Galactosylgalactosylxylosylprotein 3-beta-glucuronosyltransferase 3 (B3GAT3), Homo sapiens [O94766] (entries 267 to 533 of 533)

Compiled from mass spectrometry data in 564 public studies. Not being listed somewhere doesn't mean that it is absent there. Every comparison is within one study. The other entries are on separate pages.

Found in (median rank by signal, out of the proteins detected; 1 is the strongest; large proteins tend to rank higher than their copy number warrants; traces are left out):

- peripheral blood AML blasts | #3600 of 5500 (1 study)
- H1299 cells | #4200 of 7500 (2 studies, 3800 to 4600)
- hippocampal graft (Homo sapiens with Mus musculus) | #4200 of 7600 (1 study)
- colorectal tumor | #4800 of 10000 (1 study)
- A549 cells (Homo sapiens with Simian adenovirus Y25 with Severe acute respiratory syndrome coronavirus 2) | #3900 of 6400 (1 study)
- BT-474 cells | #4200 of 7700 (2 studies, 3900 to 4600)
- SW1463 cells | #4500 of 8600 (1 study)
- Caco-2 cells (Homo sapiens with Severe acute respiratory syndrome coronavirus 2) | #4200 of 7400 (1 study)
- jejunal mucosa | #3900 of 6400 (1 study)
- iPSC-derived retinal pigment epithelium | #4200 of 7600 (1 study)
- kidney tubules | #3400 of 5000 (1 study)
- BLM cells | #4300 of 7700 (1 study)
- Caco-2 cells | #4200 of 7400 (1 study)
- OCI-Ly1 cells | #4400 of 7900 (1 study)
- 293T cells | #4300 of 7600 (1 study)
- HCCLM3 cells | #3800 of 5800 (1 study)
- Mono-Mac-6 cells | #3900 of 6000 (1 study)
- 293T cells (Homo sapiens with Severe acute respiratory syndrome coronavirus 2) | #4300 of 7600 (1 study)
- lung | #5000 of 9800 (2 studies, 2900 to 7000)
- pelvis bone marrow | #3700 of 5500 (1 study)
- THP-1 macrophages (Homo sapiens with Vaccinia virus) | #4300 of 7200 (1 study)
- U2OS cells | #4400 of 7800 (6 studies, 680 to 5300)
- Calu-3 cells | #4300 of 7400 (2 studies, 4100 to 4600)
- TIG-3 cells | #4100 of 6700 (1 study)
- GAMG cells | #4100 of 6600 (1 study)
- KM12C cells | #4200 of 6800 (1 study)
- osteoblasts | #4300 of 7100 (1 study)
- exocrine pancreas | #4200 of 6700 (1 study)
- ovarian tumor | #4600 of 8100 (2 studies, 4000 to 5200)
- SW620 cells | #4200 of 6800 (3 studies, 3700 to 4900)
- cancer cell lines | #4400 of 7300 (1 study)
- mesenchymal stem cells | #4100 of 6300 (1 study)
- MFM223 and MDA-MB-231 cells | #4300 of 6900 (1 study)
- breast | #4200 of 6600 (2 studies, 3900 to 4600)
- GSC456 glioblastoma stem cells | #4400 of 7000 (1 study)
- ML-2 cells | #4000 of 5800 (1 study)
- SW480 cells | #4500 of 7400 (6 studies, 3000 to 5500)
- liver metastasis | #4400 of 7000 (1 study)
- induced pluripotent stem cells | #4600 of 7800 (9 studies, middle half 4000 to 4700)
- NCI-H1568 cells | #4400 of 7200 (1 study)
- DLD-1 cells | #5000 of 9300 (2 studies, 4600 to 5500)
- embryoid bodies | #4500 of 7200 (1 study)
- Panc-1 cells | #4500 of 7200 (4 studies, 2700 to 5600)
- EGI-1 cells | #4000 of 5800 (1 study)
- Kasumi-1 cells | #4100 of 5900 (1 study)
- LNCaP AI cells | #4300 of 6700 (1 study)
- Calu-3 cells (Homo sapiens with Severe acute respiratory syndrome coronavirus 2) | #4600 of 7500 (2 studies)
- dermal fibroblasts | #4100 of 5800 (3 studies, 3200 to 4300)
- lymphoma cell lines | #5100 of 9100 (1 study)
- giant cell tumor of bone cells | #4500 of 7000 (1 study)
- NB4 cells | #4200 of 6000 (1 study)
- HFFF2 cells (Homo sapiens with Human betaherpesvirus 5) | #4400 of 6800 (1 study)
- melanoma | #4600 of 7400 (2 studies, 4500 to 4800)
- RCC4 cells | #4300 of 6300 (1 study)
- cancer-associated fibroblasts | #4500 of 6700 (2 studies, 4400 to 4600)
- organotypic epidermis | #4500 of 6700 (1 study)
- osteosarcoma cells | #4600 of 7100 (1 study)
- pancreatic tumor | #4800 of 7600 (1 study)
- KM12 cells | #4500 of 6700 (1 study)
- OV81.2 cells | #4700 of 7200 (1 study)
- U937 cells | #4400 of 6400 (3 studies, 2300 to 4500)
- LS1034 cells | #5000 of 7900 (1 study)
- LM2 cells | #4800 of 7400 (1 study)
- NCI-H929 cells | #5200 of 8500 (1 study)
- embryonic stem cells | #4800 of 7200 (3 studies, 4700 to 6100)
- MelJuSo cells | #4600 of 6700 (1 study)
- KBM-7 cells | #4900 of 7500 (1 study)
- thoracic aorta | #4700 of 6800 (1 study)
- MCF10A cells | #5300 of 8400 (2 studies, 4900 to 5700)
- hESC-derived organoids | #4900 of 7200 (1 study)
- colon organoids | #5000 of 7500 (1 study)
- RC-K8 cells | #5200 of 7800 (1 study)
- NALM-6 cells | #5300 of 8100 (1 study)
- head and neck squamous cell carcinoma tumor | #5700 of 9200 (1 study)
- trophectoderm-like cells | #5500 of 8600 (1 study)
- Flp-In 293 cells | #5300 of 7700 (1 study)
- SNU-C5 cells (Homo sapiens with Escherichia coli) | #6400 of 9100 (1 study)

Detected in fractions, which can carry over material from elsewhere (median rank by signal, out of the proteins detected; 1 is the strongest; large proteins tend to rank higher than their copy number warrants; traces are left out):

- A549 cells, early endosomes (Homo sapiens with Influenza A virus) | #420 of 7400 (1 study)
- HEK293T cells, culture medium | #250 of 1600 (1 study)
- HEK293 cells, culture medium | #330 of 2500 (1 study)
- ARPE-19 cells, late endosomes | #330 of 2400 (1 study)
- MIA PaCa-2 cells, culture medium | #230 of 1100 (1 study)
- ARPE-19 cells, early endosomes | #390 of 2600 (1 study)
- SK-N-AS cells, plasma membrane | #530 of 4400 (1 study)
- NBL-S cells, plasma membrane | #620 of 4800 (1 study)
- colorectal cancer organoids, culture medium | #560 of 3700 (1 study)
- RPMI 8226 cells, cell surface | #500 of 2900 (2 studies, 400 to 590)
- blood plasma, depleted of abundant proteins | #480 of 2600 (2 studies, 290 to 680)
- PANC-1 cells, culture medium | #340 of 1200 (1 study)
- myoblasts, membranes | #560 of 3000 (1 study)
- HBEC34-KT cells, culture medium | #730 of 5000 (1 study)
- NLF cells, plasma membrane | #680 of 4300 (1 study)
- HEK293 cells, mitochondria | #900 of 7000 (2 studies, 350 to 1400)
- fibroblasts, culture medium | #400 of 1300 (1 study)
- rhabdomyosarcoma cells, membranes | #730 of 4500 (1 study)
- SK-N-BE(2)-C cells, plasma membrane | #790 of 4900 (1 study)
- K562 cells, mitochondria | #680 of 3100 (1 study)
- NCI-H358 cells in decellularized lung scaffold, extracellular matrix extract (Homo sapiens with Rattus norvegicus) | #680 of 3000 (1 study)
- MRC-5 cells, membranes | #670 of 2800 (1 study)
- LNCaP cells, extracellular vesicles | #820 of 3800 (1 study)
- glioblastoma cells, mitochondria-associated membranes | #1100 of 7500 (1 study)
- retinal pigment epithelium, mitochondria-enriched fraction | #860 of 4100 (1 study)
- SH-SY5Y cells, cell surface | #660 of 2300 (1 study)
- Caco-2 cells, membranes | #730 of 2600 (1 study)
- metastatic melanoma tissue, extracellular vesicles | #1100 of 6000 (1 study)
- Expi293F cells, extracellular vesicles | #780 of 2900 (1 study)
- IMR-5 cells, plasma membrane | #1100 of 4500 (1 study)
- Kelly cells, plasma membrane | #960 of 3400 (1 study)
- neuroblastoma xenograft, plasma membrane | #1100 of 4300 (1 study)
- SH-SY5Y cells, plasma membrane | #1200 of 4600 (1 study)
- NB-EBC1 cells, plasma membrane | #1500 of 5000 (1 study)
- LS1034 cells, culture medium | #1600 of 5700 (1 study)
- iPSC-derived cardiac fibroblast matrix, decellularized extracellular matrix | #1700 of 5700 (1 study)
- engineered vascular tissue, soluble extract | #2100 of 8100 (1 study)
- A549 cells, late endosomes (Homo sapiens with Influenza A virus) | #2000 of 7200 (1 study)

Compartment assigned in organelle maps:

- golgi apparatus | Flp-In 293 cells, U2OS cells, liver, HEK293 cells, SGBS adipocytes, THP-1 cells
- Golgi apparatus | U2OS cells, fibroblasts, THP-1 cells, iNeurons

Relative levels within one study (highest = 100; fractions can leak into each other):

- autonomic ganglia cancer cell lines 100, central nervous system cancer cell lines 62, soft tissue cancer cell lines 56, endometrium cancer cell lines 54, down to pancreas cancer cell lines 32
- BT-549 cells 100, MCF7 cells 69, HCC1187 cells 64, HCC1569 cells 61, down to HCC1954 cells 40
- HCC1419 cells 100, MDA-MB-157 cells 91, MCF7 cells 89, T47D cells 89, down to HCC1143 cells 49
- BT-549 cells 100, SUM185PE cells 99, HCC2157 cells 64, MDA-MB-453 cells 58, down to HCC1599 cells 36
- HT-29 cells 100, RKO cells 16, induced pluripotent stem cells 14
- foreskin fibroblasts 100, embryoid bodies 69, embryonic stem cells 50
- SUP-B15 cells cell surface 100, TOM-1 cells cell surface 92, BV-173 cells cell surface 54, SEM cells cell surface 52, down to BEL-1 cells cell surface 19
- A375 cells 100, G-361 cells 53, SH-4 cells 51, SK-MEL-1 cells 50, down to SK-MEL-3 cells 46
- TALL-104 cells 100, Kasumi-10 cells 80, MOLT-13 cells 66, COG-LL-332h cells 66, down to REH cells 42
- COR-L24 cells 100, TT cells 96, KYSE-270 cells 35, SU.86.86 cells 32
- Caco-2 cells membranes 100, SK-BR-3 cells membranes 52, PNT2 cells membranes 27
- iPSC-derived endothelial cells 100, HUVEC 53, induced pluripotent stem cells 26
- SK-N-AS cells 100, HEK293T cells 35, Jurkat cells 30, CAL-33 cells 15
- SNU-182 cells 100, Huh7 cells 57, HuH-1 cells 57, HuH-6 cells 57, down to HLE cells 32
- SK-MEL-2 cells 100, NCI-H2030 cells 70, MCF7 cells 68, SK-MEL-147 cells 67, down to A431 cells 30
- SW1990 cells 100, MIA PaCa-2 cells 24, HPAC cells 18, PANC-1 cells 18, down to AsPC-1 cells 7
- SNU-182 cells 100, Huh7 cells 57, HuH-1 cells 57, Huh-6 cells 57, down to HLE cells 32
- GIN28 cells 100, astrocytes 97, GIN31 cells 38, GIN8 cells 27
- fractions of HEK293T cells: REEP5-positive ER membrane vesicles 100, microsomes 68, whole 25
- fractions of HEK293T cells: microsomes 100, SEC61b-positive ER membrane vesicles 95, whole 43
- fractions of MDA-MB-231 cells: motile vesicles 100, large extracellular vesicles 63, small extracellular vesicles 32, blebbisomes 29

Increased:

- 6 Gy irradiation (48 h) vs untreated, in PBRM1 knockout cells [human 1BR3-hTERT immortalized fibroblasts]: 1.4x (n=2)
- long-term zinc treatment vs untreated [human 22Rv1 prostate cancer cells]: 3x (n=3)
- thalidomide-degrader-resistant vs parental [human A1847 ovarian cancer cells]: 1.7x (n=4)
- PR8 wild-type influenza A virus infection vs mock [human A549 cells]: 1.7x (n=6)
- adrenocortical tumour vs normal adrenal tissue [adrenal gland tissue from children]: 1.6x (n=32)
- doxycycline-induced EWSR1-ERG knockdown vs untreated [human CHLA-25 Ewing sarcoma cells with doxycycline-inducible EWSR1-ERG shRNA]: 1.7x (n=3)
- colon tumour vs non-tumour mucosa [extracellular vesicles isolated from the interstitium of human colon tissue]: 1.6x (n=10)
- microsatellite stable colorectal cancer vs healthy colon [newly synthesized secreted proteins in culture medium of patient-derived colon organoids]: 8.6x (n=3)
- colorectal cancer vs adenoma [colorectal carcinoma tissue vs colorectal adenoma tissue]: 1.9x (n=30)
- cortical organoids (IDMA medium) vs undifferentiated iPSCs [10-week cortical organoids differentiated from human induced pluripotent stem cells vs human induced pluripotent stem cells (UCLiOO017-A-1 line)]: 4.8x (n=3)
- cortical organoids (BrainPhys medium) vs undifferentiated iPSCs [10-week cortical organoids differentiated from human induced pluripotent stem cells vs human induced pluripotent stem cells (UCLiOO017-A-1 line)]: 2.6x (n=3)
- Torin plus ATR inhibitor vs Torin alone [cultured human cells (FamB set)]: 1.3x (n=4)
- embryoid bodies vs iPSCs [embryoid bodies differentiated from human hi12 iPSCs vs human hi12 induced pluripotent stem cells]: 1.7x (n=3)
- embryoid body differentiation vs undifferentiated stem cells [embryoid bodies differentiated from human H9 embryonic stem cells vs human H9 embryonic stem cells]: 1.4x (n=3)
- embryoid body differentiation vs undifferentiated stem cells [embryoid bodies differentiated from human HS980 embryonic stem cells vs human HS980 embryonic stem cells]: 1.4x (n=3)
- gefitinib-resistant HCC827/GR vs parental HCC827 [human HCC827 lung adenocarcinoma cells]: 1.7x (n=3)
- MRPS27 knockout vs wild type [human HEK293 cells]: 3.1x (n=4)
- MRPS31 knockout vs wild type [human HEK293 cells]: 2.2x (n=4)
- ATP5F1B knockout vs wild type [human HEK293 cells]: 1.9x (n=3)
- chronic heat stress 39 °C for 4 days vs 37 °C, Hsp90α knockout [human HEK293T cells]: 1.6x (n=3)
- AIFM1 knockout vs wild type [AIFM1 complex size-exclusion fractions (100-200 kDa) of lysates from human HEK293T cells]: quantified only in AIFM1 KO (n=4)
- LYSET knockout vs wild type [lysosomes purified from human HEK293T cells]: 3.1x (n=3)
- HCMV infection (48 h) vs mock, in wild-type cells [human HFF-1 foreskin fibroblasts]: 1.9x (n=4)
- HCMV infection (72 h) vs mock, in wild-type cells [human HFF-1 foreskin fibroblasts]: 2.1x (n=4)
- HCMV infection (72 h) vs mock, in ZAP knockout cells [human HFF-1 foreskin fibroblasts]: 2x (n=4)
- venetoclax-azacitidine resistant subline vs parental [human HL-60 acute myeloid leukemia cells]: 2.1x (n=4)
- Torin2 (24 h) vs DMSO [human HMC3 microglial cells]: 1.8x (n=3)
- RSL3 vs vehicle (DMSO) [human HT-1080 fibrosarcoma cells]: 1.3x (n=3)
- PHD2 and GSTP1 double knockout vs control [human HT29 colorectal cancer cells]: 1.6x (n=3)
- MERS-CoV infection (24 h) vs mock [human Huh7 hepatoma cells]: 1.4x (n=3)
- Inflachromene (5 days) vs untreated [proliferative early-passage human IMR90 lung fibroblasts]: 1.5x (n=3)
- induced hepatocytes vs iPSCs, both control [induced hepatocytes differentiated from human iPSCs in culture vs human induced pluripotent stem cells]: 3.8x (n=5)
- Ngn2-induced neurons (18 days) vs hiPSCs [human hiPSC-derived Ngn2-induced neurons vs human hiPSCs]: 8x (n=2)
- day 2 vs day 0 of neuronal differentiation [H9 human embryonic stem cells differentiating into induced neurons by NGN2 induction]: 2x (n=2)
- day 4 vs day 0 of neuronal differentiation [H9 human embryonic stem cells differentiating into induced neurons by NGN2 induction]: 2.7x (n=2)
- day 6 vs day 0 of neuronal differentiation [H9 human embryonic stem cells differentiating into induced neurons by NGN2 induction]: 3.2x (n=2)
- day 8 vs day 0 of neuronal differentiation [H9 human embryonic stem cells differentiating into induced neurons by NGN2 induction]: 3x (n=2); this study has 2 more such comparisons
- day 7 of neuronal induction vs undifferentiated iPSCs [human iPSC-derived cells carrying doxycycline-inducible NGN2, cultured feeder-free]: 5x (n=3)
- day 14 of neuronal induction vs undifferentiated iPSCs [human iPSC-derived cells carrying doxycycline-inducible NGN2, cultured feeder-free]: 5x (n=3)
- JC polyomavirus infection (day 14) vs mock infection [small extracellular vesicles from the supernatant of human iPSC-derived astrocytes]: 4.5x (n=4)
- JC polyomavirus infection (day 21) vs mock infection [small extracellular vesicles from the supernatant of human iPSC-derived astrocytes]: quantified only in JCPyV D21 (n=4)
- iPSC-derived endothelial cells (day 21) vs undifferentiated iPSCs [human iPSC-derived endothelial cells vs human induced pluripotent stem cells]: 3.6x (n=3)
- day 17 of differentiation vs day 0 [human induced pluripotent stem cells differentiated into keratinocytes in culture]: 3.3x (n=5)
- day 3 of neuronal differentiation vs undifferentiated iPSCs [human KOLF2.1J iPSCs differentiated into neurons in culture]: 2.8x (n=5)
- day 7 of neuronal differentiation vs undifferentiated iPSCs [human KOLF2.1J iPSCs differentiated into neurons in culture]: 3.1x (n=5)
- day 10 of neuronal differentiation vs undifferentiated iPSCs [human KOLF2.1J iPSCs differentiated into neurons in culture]: 3.3x (n=5)
- day 14 of neuronal differentiation vs undifferentiated iPSCs [human KOLF2.1J iPSCs differentiated into neurons in culture]: 3.2x (n=5); this study has 2 more such comparisons
- day 4 of differentiation vs day 0 iPSCs [human Ff-I01 iPSCs differentiated into hepatocyte-like cells in 2D culture]: 2x (n=2)
- day 7 of differentiation vs day 0 iPSCs [human Ff-I01 iPSCs differentiated into hepatocyte-like cells in 2D culture]: 3.3x (n=3)
- day 9 of differentiation vs day 0 iPSCs [human Ff-I01 iPSCs differentiated into hepatocyte-like cells in 2D culture]: 3.8x (n=3)
- day 11 of differentiation vs day 0 iPSCs [human Ff-I01 iPSCs differentiated into hepatocyte-like cells in 2D culture]: 4x (n=3); this study has 3 more such comparisons
- PMA vs untreated, in SNORD98-inactivated cells [human K562 cells with SNORD98 gene inactivated]: 1.5x (n=4)
- PMA vs untreated, in SNORD91A-inactivated cells [human K562 cells with SNORD91A gene inactivated]: 1.7x (n=4)
- ATP6V1E1 knockdown vs non-targeting control [lysosomes isolated by Lyso-IP from human K562 CRISPRi cells (total lysosomal extract)]: 1.6x (n=3)
- hepatocellular carcinoma tumor vs adjacent non-tumor tissue [liver tissue from patients with hepatocellular carcinoma]: 2.3x (n=124)
- hepatocellular carcinoma vs intrahepatic cholangiocarcinoma on normal liver [fresh-frozen tumour tissue from patients with liver or bile duct cancers]: 2.9x (n=6)
- hepatocellular carcinoma tumor vs matched adjacent non-tumor tissue [liver tissue of hepatocellular carcinoma patients]: 2.7x (n=8)
- hepatocellular carcinoma tumor vs adjacent non-tumorous liver [immune cell-depleted cell pellets (tumor, hepatocyte and stromal cells) from liver tissue of patients with hepatocellular carcinoma]: 3.1x (n=29)
- LNCaP prostate cancer cells vs benign RWPE-1 cells, both in MEM [human LNCaP prostate cancer cells vs human RWPE-1 benign prostate epithelial cells]: 2.8x (n=3)
- 10 nM R1881 vs ethanol vehicle [human LNCaP cells grown in charcoal-stripped serum medium]: 1.6x (n=3)
- compound T (48 h) vs DMSO [human LNCaP cells]: 1.7x (n=3)
- CL1-5 cell line vs CL1-0 cell line [membrane proteins from human lung adenocarcinoma cell lines]: 2.8x (n=3)
- STARD7 shRNA knockdown vs control shRNA [human MCF7 breast cancer cells]: 2.3x (n=3)
- palbociclib (7 days) vs DMSO, in serum-containing medium [human MDA-MB-231 breast cancer cells]: 1.5x (n=2)
- palbociclib (7 days) vs DMSO, serum-free medium for the last 24 h [human MDA-MB-231 breast cancer cells]: 1.5x (n=3)
- doxycycline-induced CTTN knockdown vs uninduced [Mel-167 circulating melanoma tumor cell line with doxycycline-inducible CTTN shRNA]: 1.5x (n=3)
- formalin-fixed paraffin-embedded vs fresh frozen preservation [WHO grade I meningioma tumour tissue from patients]: 1.7x (n=8)
- PMA vs untreated [human MO3.13 oligodendroglial cell line]: 1.5x (n=3)
- 500 nM brequinar (7 days) vs DMSO [human PaTu-8902 pancreatic cancer cells]: 1.4x (n=3)
- 5 uM brequinar (7 days) vs DMSO [human PaTu-8902 pancreatic cancer cells]: 1.6x (n=3)
- 5 uM brequinar (24 h) vs DMSO [human PaTu-8988T pancreatic cancer cells]: 1.8x (n=3)
- PC3 prostate cancer cells vs benign RWPE-1 cells, both in MEM [human PC3 prostate cancer cells vs human RWPE-1 benign prostate epithelial cells]: 3.1x (n=3)
- FT671 vs DMSO, undifferentiated [human SH-SY5Y neuroblastoma cells]: 1.8x (n=3)
- retinoic acid in 10% FBS for 6 days vs undifferentiated [human SH-SY5Y neuroblastoma cells]: 3.1x (n=3)
- retinoic acid then retinoic acid plus TPA in 10% FBS for 6 days vs undifferentiated [human SH-SY5Y neuroblastoma cells]: 1.9x (n=3)
- retinoic acid in 3% FBS for 6 days vs undifferentiated [human SH-SY5Y neuroblastoma cells]: 1.5x (n=3)
- DOT1L inhibitor plus EZH2 inhibitor vs DMSO [human SU-DHL-6 diffuse large B cell lymphoma cells]: 1.5x (n=4)
- SW620 vs SW480 cells [human SW620 colorectal adenocarcinoma cells vs human SW480 colorectal adenocarcinoma cells]: 1.6x (n=3)
- PMA-differentiated M0 macrophages vs undifferentiated THP-1 monocytes [PMA-differentiated human THP-1 macrophages vs human THP-1 cells]: 1.8x (n=3)
- 2% DMSO vs N2B27 medium without DMSO [human naive pluripotent stem cells differentiated in 2D culture toward trophectoderm]: 1.7x
- DON plus prostratin vs untreated [human U937 promonocytic cells]: 1.3x (n=3)
- TBXT-inhibiting DARPin D4 vs control DARPin E3_5, both with non-targeting sgRNA [human UM-Chor1 chordoma cells expressing Cas9]: 1.5x (n=3)
- TBXT-inhibiting DARPin D4 vs control DARPin E3_5, both with IGFBP3 knockout [human UM-Chor1 chordoma cells expressing Cas9]: 1.6x (n=3)
- 1 nM R1881 for 28 h vs DMSO [human VCaP prostate cancer cells after 2 days in hormone-deprived medium]: 1.6x (n=3)

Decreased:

- PRDX6 knockdown vs control siRNA [human A549 lung carcinoma cells]: quantified only in Control (n=3)
- SARS-CoV-2 infection (24 h) vs mock [human Calu-3 cells]: 1.4x (n=3)
- invasive carcinoma vs FOXJ1-negative epithelium [laser-microdissected epithelial cells from human fallopian tube lesions and high-grade serous carcinoma]: 1.7x (n=6)
- dengue virus 2 infection vs mock, in empty-vector control cells [human Huh7.5 hepatoma cells transduced with lentivirus]: 1.8x (n=5)
- passage 0 vs day 17 of differentiation [human induced pluripotent stem cells differentiated into keratinocytes in culture]: 1.5x (n=5)
- CTL019 CAR-T cells (3 days) vs no CAR-T cells, non-targeting control [human JeKo-1 mantle cell lymphoma cells with CRISPR activation]: 6.3x (n=3)
- chronic BRAF-inhibitor resistant vs parental, both DMSO-treated [human K029A melanoma cells]: 1.8x (n=3)
- palbociclib (7 days) vs DMSO [serum-free culture medium of human MDA-MB-231 breast cancer cells]: 1.3x (n=3)
- day 59 duct-like organoids vs day 13 pancreatic progenitors [pancreatic cells differentiated in vitro from human embryonic stem cell line HUES8]: 1.4x (n=3)
- long-term zinc treatment vs untreated [human PC-3 prostate cancer cells]: 1.9x (n=3)
- retinoic acid (7 days) vs vehicle [human SH-SY5Y neuroblastoma cells]: 1.8x (n=3)
- 500 nM decitabine vs untreated [human SKOV3-IP1 ovarian cancer cells]: 2.6x (n=3)

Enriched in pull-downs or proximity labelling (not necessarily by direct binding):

- HA-EDEM2 pull-down vs empty vector pull-down [anti-HA pull-downs from human A375 melanoma cells]: 57x (n=3)
- CD47 pull-down vs control vector [anti-HA pull-downs from human glioblastoma cells]: quantified only in CD47 full length (n=3)
- HA lysosome IP vs FLAG control IP, both mepazine-treated [lysosome immunoprecipitates (LysoIP, HA-tagged) from patient-derived glioblastoma stem-like cells vs FLAG-tag control immunoprecipitates from patient-derived glioblastoma stem-like cells]: quantified only in HA mepazine (n=4)
- GFP-METTL9 pull-down vs GFP alone [GFP-Trap pull-downs from human HEK-293 T-REx Flp-In cells]: quantified only in GFP-METTL9 (n=3)
- SLC6A8 wild-type pull-down vs GFP alone [Strep-Tactin pull-downs from human HEK293 Jump-In cells expressing Strep-HA tagged bait]: quantified only in SLC6A8 WT (n=2)
- ALFA-calnexin pull-down vs empty vector pull-down [anti-ALFA pull-downs from human HEK293T CNX knockout cells]: quantified only in ALFA-CNX (n=3)
- TMEM192-3xHA vs TMEM192-2xFLAG IP, in parental cells [lysosome immunoprecipitations from human 293T cells expressing tagged TMEM192]: 12x (n=4)
- TMEM192-3xHA vs TMEM192-2xFLAG IP, in TECPR2 mutant cells [lysosome immunoprecipitations from human 293T cells expressing tagged TMEM192]: 5.6x (n=4)
- FAM134B BiCAP pull-down vs control vector pull-down [anti-GFP BiCAP pull-downs from human HEK293T cells co-expressing V1 and V2 constructs]: 6.9x (n=3)
- FAM134B BiCAP pull-down vs control vector pull-down, both with Torin 1 [anti-GFP BiCAP pull-downs from human HEK293T cells co-expressing V1 and V2 constructs]: quantified only in FAM134B Torin (n=3)
- GPER1-APEX2 proximity labelling vs APEX2-NES control [streptavidin pull-downs of biotinylated proteins from human HEK293T cells transiently expressing APEX2 fusion proteins]: quantified only in GPER1-APEX2 (n=3)
- GPER1-APEX2 with estradiol vs APEX2-NES control [streptavidin pull-downs of biotinylated proteins from human HEK293T cells transiently expressing APEX2 fusion proteins]: quantified only in GPER1-APEX2 + E2 (n=3)
- PLD3-FLAG pull-down vs untagged PLD3 control [anti-FLAG pull-downs from human HEK293T cells co-expressing PLD3 and FICD]: quantified only in PLD3-FLAG bait (n=3)
- EMC1-myc (Bpa variants) pull-down vs empty vector control [anti-myc pull-downs from human HEK293T cells]: 8.2x (n=4)
- mEGFP-SEC22B pull-down vs mEGFP alone pull-down [GFP-Trap pull-downs from lentivirally transduced human HUVECs]: quantified only in SEC22B-GFP (n=3)
- GFP-FAM134B pull-down vs GFP alone [anti-GFP pull-downs from human U2OS cells]: quantified only in FAM134B DMSO (n=3)

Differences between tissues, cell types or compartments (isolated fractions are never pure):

- late vs early endosomes, infected without amphotericin B [Homo sapiens A549 cells]: 6.2x lower (n=3)
- immune-enriched vs tumor-enriched cellular neighborhood [archival FFPE triple-negative breast cancer tissue, laser-microdissected cellular neighborhoods]: 1.5x lower (n=4)
- membrane/organelle fraction vs cytosol, resting cells [Homo sapiens CD4+ T cells]: 2.7x higher (n=3)
- fibroblasts vs iPSCs [Homo sapiens]: 2.6x higher (n=3)
- foreskin fibroblasts vs HS980 embryonic stem cells [Homo sapiens]: 2x higher (n=3)
- nuclear vs cytoplasmic fraction, mock-infected [Homo sapiens foreskin fibroblasts]: 3.2x higher (n=3)
- nuclear fraction vs cytoplasmic fraction [Homo sapiens HEK293F cells]: 5.5x higher (n=4)
- microsomes vs cell lysate [human HEK293T cells expressing cleavable epitope-tagged REEP5]: 2.7x higher (n=3)
- microsomes vs cell lysate [human HEK293T cells expressing cleavable epitope-tagged SEC61b]: 1.9x higher (n=3)
- HT-29 cells vs iPSCs [Homo sapiens]: 6.5x higher (n=3)
- HUVECs vs iPSCs [Homo sapiens]: 2x higher (n=3)
- neurites vs somata, wild-type ZNF804A [Homo sapiens iPSC-derived cortical neurons]: 2.5x lower (n=5)
- 100,000 g pellet vs 10,000 g pellet [extracellular vesicles from conditioned medium of human Jurkat cells]: quantified only in 10K pellet (n=3)
- KURAMOCHI vs CAOV3 cells [Homo sapiens]: 1.8x lower (n=6)
- MoVes vs small EVs [extracellular vesicles from human MDA-MB-231 breast cancer cells]: 3.1x higher (n=3)
- islets vs exocrine tissue, non-pregnant [Homo sapiens]: 2.9x higher (n=6)
- RS4;11 B-ALL cells vs EBV B lymphoblastoid cells [Homo sapiens cell surface]: 2.7x lower (n=3)